## camk2d1 (Calcium/calmodulin-dependent protein kinase type II delta 1 chain) in Danio rerio

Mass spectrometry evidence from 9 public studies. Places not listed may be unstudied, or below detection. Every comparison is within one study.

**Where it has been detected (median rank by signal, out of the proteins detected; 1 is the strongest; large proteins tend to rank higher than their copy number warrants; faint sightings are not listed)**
• brain | rank 58 of 800 (1 study)
• larval trunk | rank 200 of 5700 (1 study)
• retina | rank 130 of 1300 (1 study)
• sperm | rank 820 of 4700 (1 study)
• heart | rank 520 of 1200 (1 study)
• liver | rank 1200 of 5200 (1 study)
• embryo | rank 2200 of 5700 (2 studies, 1800 to 2500)
• eye | rank 1800 of 2700 (1 study)